## Sus scrofa VWA8 von Willebrand factor A domain containing 8 [A0A287AMT0]

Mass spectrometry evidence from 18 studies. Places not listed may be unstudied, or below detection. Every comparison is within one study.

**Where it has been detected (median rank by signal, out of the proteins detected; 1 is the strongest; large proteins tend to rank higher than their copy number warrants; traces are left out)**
- anterior pituitary cells: #170 of 6400 (1 study)
- kidney: #550 of 3300 (1 study)
- liver: #860 of 3700 (2 studies, 750 to 970)
- left ventricle: #1100 of 5000 (1 study)
- right ventricle: #1100 of 5000 (1 study)
- heart: #860 of 2400 (1 study)
- right atrium: #1400 of 5200 (1 study)
- pancreatic ductal organoids: #1800 of 8300 (1 study)
- left atrium: #1500 of 5200 (1 study)
- proximal colon: #1200 of 3500 (1 study)
- cecum: #1300 of 3500 (1 study)
- heart: #830 of 1400 (1 study)
- skeletal muscle: #1200 of 3000 (1 study)
- granulosa cells: #1400 of 3700 (2 studies, 240 to 2600)
- heart left ventricle: #1500 of 3500 (1 study)
- pancreas: #2100 of 6500 (2 studies, 1700 to 2500)
- distal colon: #1500 of 3200 (1 study)
- stomach pylorus: #1600 of 3000 (1 study)
- endometrium: #2500 of 5100 (1 study)
- duodenum: #2200 of 3500 (1 study)
- longissimus dorsi muscle: #2700 of 5100 (1 study)
- cerebral cortex: #2500 of 4600 (1 study)
- caudate nucleus: #2700 of 5100 (1 study)
- ileum: #2200 of 3300 (1 study)

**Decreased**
- 6 months vs 0 months old, large-body Lijiang pigs, in longissimus dorsi muscle of large-body Lijiang pigs: 1.9× (n=3)